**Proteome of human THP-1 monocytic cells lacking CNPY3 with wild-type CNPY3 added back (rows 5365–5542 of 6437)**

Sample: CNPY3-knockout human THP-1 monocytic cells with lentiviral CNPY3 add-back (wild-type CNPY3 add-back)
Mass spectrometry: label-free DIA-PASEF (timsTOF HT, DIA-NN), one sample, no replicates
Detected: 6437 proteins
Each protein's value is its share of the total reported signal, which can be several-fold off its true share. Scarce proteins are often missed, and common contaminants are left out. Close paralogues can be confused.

5365. FYVE, RhoGEF and PH domain-containing protein 4 (FGD4) [Q96M96] | 13 ppm
5366. Kelch-like protein 42 (KLHL42) [Q9P2K6] | 13 ppm
5367. Phosphatidylinositol 4-kinase type 2-beta (PI4K2B) [Q8TCG2] | 13 ppm
5368. Transmembrane protein 161A (TMEM161A) [Q9NX61] | 13 ppm
5369. Sterol regulatory element-binding protein cleavage-activating protein (SCAP) [Q12770] | 13 ppm
5370. Adenine DNA glycosylase (MUTYH) [Q9UIF7] | 13 ppm
5371. Transcription initiation factor TFIID subunit 8 (TAF8) [Q7Z7C8] | 13 ppm
5372. Squalene monooxygenase (SQLE) [Q14534] | 13 ppm
5373. Centromere protein U (CENPU) [Q71F23] | 13 ppm
5374. UPF0688 protein C1orf174 (C1orf174) [Q8IYL3] | 13 ppm
5375. PAX-interacting protein 1 (PAXIP1) [Q6ZW49] | 13 ppm
5376. Protein Niban 2 (NIBAN2) [Q96TA1] | 13 ppm
5377. Pre-mRNA-splicing factor 18 (PRPF18) [Q99633] | 13 ppm
5378. Ras association domain-containing protein 5 (RASSF5) [Q8WWW0] | 13 ppm
5379. Eukaryotic translation initiation factor 4E-binding protein 2 (EIF4EBP2) [Q13542] | 13 ppm
5380. Uncharacterized protein C19orf47 (C19orf47) [Q8N9M1] | 13 ppm
5381. Intraflagellar transport protein 80 homolog (IFT80) [Q9P2H3] | 13 ppm
5382. PDZ domain-containing protein GIPC3 (GIPC3) [Q8TF64] | 13 ppm
5383. CDK5 regulatory subunit-associated protein 2 (CDK5RAP2) [Q96SN8] | 13 ppm
5384. GDNF-inducible zinc finger protein 1 (GZF1) [Q9H116] | 13 ppm
5385. Protein O-mannose kinase (POMK) [Q9H5K3] | 13 ppm
5386. Phosphatidylinositol 4-phosphate 5-kinase type-1 alpha (PIP5K1A) [Q99755] | 13 ppm
5387. Zinc finger protein 684 (ZNF684) [Q5T5D7] | 13 ppm
5388. Mitochondrial ribosome-associated GTPase 1 (MTG1) [Q9BT17] | 13 ppm
5389. Mitogen-activated protein kinase kinase kinase 6 (MAP3K6) [O95382] | 13 ppm
5390. AP-4 complex subunit beta-1 (AP4B1) [Q9Y6B7] | 13 ppm
5391. Caspase recruitment domain-containing protein 19 (CARD19) [Q96LW7] | 13 ppm
5392. Carboxylesterase 3 (CES3) [Q6UWW8] | 13 ppm
5393. Centrosome-associated protein CEP250 (CEP250) [Q9BV73] | 13 ppm
5394. N-alpha-acetyltransferase 40 (NAA40) [Q86UY6] | 13 ppm
5395. Catenin delta-1 (CTNND1) [O60716] | 13 ppm
5396. Protein arginine N-methyltransferase 7 (PRMT7) [Q9NVM4] | 12 ppm
5397. Citramalyl-CoA lyase, mitochondrial (CLYBL) [Q8N0X4] | 12 ppm
5398. E3 ubiquitin-protein ligase KCMF1 (KCMF1) [Q9P0J7] | 12 ppm
5399. Zinc finger protein 8 (ZNF8) [P17098] | 12 ppm
5400. Coiled-coil domain-containing protein 90B, mitochondrial (CCDC90B) [Q9GZT6] | 12 ppm
5401. Microtubule-associated protein 1A (MAP1A) [P78559] | 12 ppm
5402. Probable RNA polymerase II nuclear localization protein SLC7A6OS (SLC7A6OS) [Q96CW6] | 12 ppm
5403. Cytohesin-1 (CYTH1) [Q15438] | 12 ppm
5404. Small ribosomal subunit protein mS33 (MRPS33) [Q9Y291] | 12 ppm
5405. Protein-tyrosine sulfotransferase 2 (TPST2) [O60704] | 12 ppm
5406. Protein FAM204A (FAM204A) [Q9H8W3] | 12 ppm
5407. Myotubularin-related protein 5 (SBF1) [O95248] | 12 ppm
5408. Cotranscriptional regulator ARB2A (ARB2A) [Q8WUF8] | 12 ppm
5409. Chloride channel CLIC-like protein 1 (CLCC1) [Q96S66] | 12 ppm
5410. Protein CASC3 (CASC3) [O15234] | 12 ppm
5411. Zinc finger CCCH-type with G patch domain-containing protein (ZGPAT) [Q8N5A5] | 12 ppm
5412. Lethal(2) giant larvae protein homolog 1 (LLGL1) [Q15334] | 12 ppm
5413. FYN-binding protein 1 (FYB1) [O15117] | 12 ppm
5414. Transcription initiation factor IIE subunit beta (GTF2E2) [P29084] | 12 ppm
5415. Zinc finger protein 268 (ZNF268) [Q14587] | 12 ppm
5416. Sp110 nuclear body protein (SP110) [Q9HB58] | 12 ppm
5417. Zinc finger protein 414 (ZNF414) [Q96IQ9] | 12 ppm
5418. Ras-related protein Rab-34 (RAB34) [Q9BZG1] | 12 ppm
5419. ATPase family AAA domain-containing protein 3B (ATAD3B) [Q5T9A4] | 12 ppm
5420. Sororin (CDCA5) [Q96FF9] | 12 ppm
5421. Merlin (NF2) [P35240] | 12 ppm
5422. Protein NEDD1 (NEDD1) [Q8NHV4] | 12 ppm
5423. Transcriptional repressor NF-X1 (NFX1) [Q12986] | 12 ppm
5424. Syntaxin-binding protein 5 (STXBP5) [Q5T5C0] | 12 ppm
5425. Spermatogenesis-associated serine-rich protein 2 (SPATS2) [Q86XZ4] | 12 ppm
5426. N-acetylglucosamine-6-phosphate deacetylase (AMDHD2) [Q9Y303] | 12 ppm
5427. Bridge-like lipid transfer protein family member 2 (BLTP2) [Q14667] | 12 ppm
5428. Calcium and integrin-binding protein 1 (CIB1) [Q99828] | 12 ppm
5429. G protein-coupled receptor kinase 3 (GRK3) [P35626] | 12 ppm
5430. Cell division cycle-associated protein 3 (CDCA3) [Q99618] | 12 ppm
5431. RB1-inducible coiled-coil protein 1 (RB1CC1) [Q8TDY2] | 12 ppm
5432. Plexin-A1 (PLXNA1) [Q9UIW2] | 12 ppm
5433. Tyrosine-protein kinase Yes (YES1) [P07947] | 12 ppm
5434. E3 ubiquitin-protein ligase ZFP91 (ZFP91) [Q96JP5] | 12 ppm
5435. Protein ECT2 (ECT2) [Q9H8V3] | 12 ppm
5436. Guanine nucleotide-binding protein subunit beta-like protein 1 (GNB1L) [Q9BYB4] | 12 ppm
5437. Ceramide synthase 5 (CERS5) [Q8N5B7] | 12 ppm
5438. GDP-D-glucose phosphorylase 1 (GDPGP1) [Q6ZNW5] | 12 ppm
5439. All-trans-retinol 13,14-reductase (RETSAT) [Q6NUM9] | 12 ppm
5440. Pleckstrin homology domain-containing family A member 2 (PLEKHA2) [Q9HB19] | 12 ppm
5441. Centromere protein Q (CENPQ) [Q7L2Z9] | 12 ppm
5442. UDP-N-acetylglucosamine transferase subunit ALG13 (ALG13) [Q9NP73] | 12 ppm
5443. Lactoperoxidase (LPO) [P22079] | 12 ppm
5444. Zinc finger protein 316 (ZNF316) [A6NFI3] | 12 ppm
5445. Retinitis pigmentosa 9 protein (RP9) [Q8TA86] | 12 ppm
5446. BCL-6 corepressor-like protein 1 (BCORL1) [Q5H9F3] | 12 ppm
5447. CD9 antigen (CD9) [P21926] | 12 ppm
5448. Protein HIRA (HIRA) [P54198] | 12 ppm
5449. MAP/microtubule affinity-regulating kinase 3 (MARK3) [P27448] | 12 ppm
5450. SUN domain-containing protein 1 (SUN1) [O94901] | 12 ppm
5451. Adenylyltransferase and sulfurtransferase MOCS3 (MOCS3) [O95396] | 12 ppm
5452. Alpha-1-acid glycoprotein 1 (ORM1) [P02763] | 12 ppm
5453. Probable splicing factor YJU2B (YJU2B) [P13994] | 12 ppm
5454. Calcium-binding and coiled-coil domain-containing protein 1 (CALCOCO1) [Q9P1Z2] | 12 ppm
5455. Transcription factor COE3 (EBF3) [Q9H4W6] | 12 ppm
5456. Talin-2 (TLN2) [Q9Y4G6] | 12 ppm
5457. Elongator complex protein 6 (ELP6) [Q0PNE2] | 12 ppm
5458. Nuclear RNA export factor 3 (NXF3) [Q9H4D5] | 12 ppm
5459. Inhibitor of growth protein 3 (ING3) [Q9NXR8] | 12 ppm
5460. M-phase inducer phosphatase 3 (CDC25C) [P30307] | 12 ppm
5461. 5'-nucleotidase domain-containing protein 1 (NT5DC1) [Q5TFE4] | 12 ppm
5462. Methionine-R-sulfoxide reductase B3 (MSRB3) [Q8IXL7] | 12 ppm
5463. tRNA wybutosine-synthesizing protein 4 (LCMT2) [O60294] | 12 ppm
5464. Vitamin K-dependent protein S (PROS1) [P07225] | 12 ppm
5465. tRNA selenocysteine 1-associated protein 1 (TRNAU1AP) [Q9NX07] | 12 ppm
5466. Protein phosphatase 1E (PPM1E) [Q8WY54] | 12 ppm
5467. Biogenesis of lysosome-related organelles complex 1 subunit 3 (BLOC1S3) [Q6QNY0] | 12 ppm
5468. Di-N-acetylchitobiase (CTBS) [Q01459] | 12 ppm
5469. Chromodomain-helicase-DNA-binding protein 6 (CHD6) [Q8TD26] | 12 ppm
5470. Atypical kinase COQ8B, mitochondrial (COQ8B) [Q96D53] | 12 ppm
5471. Nucleolar protein 4-like (NOL4L) [Q96MY1] | 12 ppm
5472. Tetratricopeptide repeat protein 38 (TTC38) [Q5R3I4] | 12 ppm
5473. Bifunctional 3'-5' exonuclease/ATP-dependent helicase WRN (WRN) [Q14191] | 12 ppm
5474. Ubiquitin-associated domain-containing protein 1 (UBAC1) [Q9BSL1] | 12 ppm
5475. Thyroid receptor-interacting protein 11 (TRIP11) [Q15643] | 12 ppm
5476. Ribonucleoside-diphosphate reductase subunit M2 B (RRM2B) [Q7LG56] | 12 ppm
5477. Zinc finger FYVE domain-containing protein 1 (ZFYVE1) [Q9HBF4] | 12 ppm
5478. Phosphatidylinositol 3,4,5-trisphosphate 3-phosphatase and dual-specificity protein phosphatase PTEN (PTEN) [P60484] | 12 ppm
5479. ADP-ribosylation factor-related protein 1 (ARFRP1) [Q13795] | 12 ppm
5480. Transmembrane prolyl 4-hydroxylase (P4HTM) [Q9NXG6] | 12 ppm
5481. SWI/SNF-related matrix-associated actin-dependent regulator of chromatin subfamily A-like protein 1 (SMARCAL1) [Q9NZC9] | 12 ppm
5482. Vitamin K-dependent gamma-carboxylase (GGCX) [P38435] | 12 ppm
5483. E3 ubiquitin-protein ligase MARCHF5 (MARCHF5) [Q9NX47] | 12 ppm
5484. Collagen alpha-1(XVIII) chain (COL18A1) [P39060] | 12 ppm
5485. Dedicator of cytokinesis protein 7 (DOCK7) [Q96N67] | 12 ppm
5486. Uncharacterized protein C15orf39 (C15orf39) [Q6ZRI6] | 12 ppm
5487. Ubiquitin carboxyl-terminal hydrolase 28 (USP28) [Q96RU2] | 12 ppm
5488. Deubiquitinase MYSM1 (MYSM1) [Q5VVJ2] | 12 ppm
5489. 12S rRNA N(4)-cytidine methyltransferase METTL15 (METTL15) [A6NJ78] | 12 ppm
5490. Nondiscriminating glutamyl-tRNA synthetase EARS2, mitochondrial (EARS2) [Q5JPH6] | 12 ppm
5491. S-phase kinase-associated protein 2 (SKP2) [Q13309] | 12 ppm
5492. RelA-associated inhibitor (PPP1R13L) [Q8WUF5] | 12 ppm
5493. Segment polarity protein dishevelled homolog DVL-2 (DVL2) [O14641] | 12 ppm
5494. Protein zwilch homolog (ZWILCH) [Q9H900] | 12 ppm
5495. Phosphorylase b kinase regulatory subunit alpha, liver isoform (PHKA2) [P46019] | 12 ppm
5496. Gem-associated protein 6 (GEMIN6) [Q8WXD5] | 12 ppm
5497. F-box/LRR-repeat protein 6 (FBXL6) [Q8N531] | 12 ppm
5498. GPI-N-acetylgalactosamine transferase PGAP4 (PGAP4) [Q9BRR3] | 12 ppm
5499. Gasdermin-E (GSDME) [O60443] | 12 ppm
5500. Zinc finger protein 281 (ZNF281) [Q9Y2X9] | 12 ppm
5501. N-acetyltransferase ESCO2 (ESCO2) [Q56NI9] | 12 ppm
5502. Seizure 6-like protein 2 (SEZ6L2) [Q6UXD5] | 12 ppm
5503. Tetraspanin-6 (TSPAN6) [O43657] | 12 ppm
5504. Hsp90 co-chaperone Cdc37-like 1 (CDC37L1) [Q7L3B6] | 12 ppm
5505. Interleukin-1 receptor-associated kinase 1 (IRAK1) [P51617] | 12 ppm
5506. Cyclic AMP-dependent transcription factor ATF-6 beta (ATF6B) [Q99941] | 12 ppm
5507. Protein MTSS 2 (MTSS2) [Q765P7] | 12 ppm
5508. Importin-13 (IPO13) [O94829] | 12 ppm
5509. FK506-binding protein-like (FKBPL) [Q9UIM3] | 12 ppm
5510. Glycerol-3-phosphate acyltransferase 4 (GPAT4) [Q86UL3] | 12 ppm
5511. KAT8 regulatory NSL complex subunit 1 (KANSL1) [Q7Z3B3] | 12 ppm
5512. Uncharacterized protein C3orf38 (C3orf38) [Q5JPI3] | 12 ppm
5513. AP-4 complex subunit mu-1 (AP4M1) [O00189] | 12 ppm
5514. SH3 domain-binding protein 5-like (SH3BP5L) [Q7L8J4] | 12 ppm
5515. Complex I assembly factor TMEM126B, mitochondrial (TMEM126B) [Q8IUX1] | 12 ppm
5516. F-box only protein 28 (FBXO28) [Q9NVF7] | 12 ppm
5517. DNA replication factor Cdt1 (CDT1) [Q9H211] | 12 ppm
5518. Centromere protein H (CENPH) [Q9H3R5] | 12 ppm
5519. Zinc finger TRAF-type-containing protein 1 (ZFTRAF1) [P0DTL6] | 12 ppm
5520. Uncharacterized protein CXorf38 (CXorf38) [Q8TB03] | 12 ppm
5521. Tripartite motif-containing protein 26 (TRIM26) [Q12899] | 12 ppm
5522. Tetratricopeptide repeat protein 17 (TTC17) [Q96AE7] | 12 ppm
5523. Proton-coupled zinc antiporter SLC30A9, mitochondrial (SLC30A9) [Q6PML9] | 12 ppm
5524. BCL-6 corepressor (BCOR) [Q6W2J9] | 12 ppm
5525. Proline and serine-rich protein 2 (PROSER2) [Q86WR7] | 12 ppm
5526. Putative GTP-binding protein 6 (GTPBP6) [O43824] | 12 ppm
5527. General transcription factor 3C polypeptide 6 (GTF3C6) [Q969F1] | 12 ppm
5528. Probable ATP-dependent RNA helicase DDX60 (DDX60) [Q8IY21] | 11 ppm
5529. Phosphatidate cytidylyltransferase 2 (CDS2) [O95674] | 11 ppm
5530. MAP kinase-activating death domain protein (MADD) [Q8WXG6] | 11 ppm
5531. PHD finger protein 12 (PHF12) [Q96QT6] | 11 ppm
5532. Phospholipid scramblase 1 (PLSCR1) [O15162] | 11 ppm
5533. Zinc finger protein 385A (ZNF385A) [Q96PM9] | 11 ppm
5534. Ankyrin repeat domain-containing protein 13A (ANKRD13A) [Q8IZ07] | 11 ppm
5535. Serine/Arginine-related protein 53 (RSRC1) [Q96IZ7] | 11 ppm
5536. Protein lin-54 homolog (LIN54) [Q6MZP7] | 11 ppm
5537. Diacylglycerol kinase alpha (DGKA) [P23743] | 11 ppm
5538. E3 SUMO-protein ligase PIAS2 (PIAS2) [O75928] | 11 ppm
5539. GRAM domain-containing protein 4 (GRAMD4) [Q6IC98] | 11 ppm
5540. Myocardial zonula adherens protein (MYZAP) [P0CAP1] | 11 ppm
5541. Peroxisomal ATPase PEX6 (PEX6) [Q13608] | 11 ppm
5542. PDZ domain-containing protein GIPC1 (GIPC1) [O14908] | 11 ppm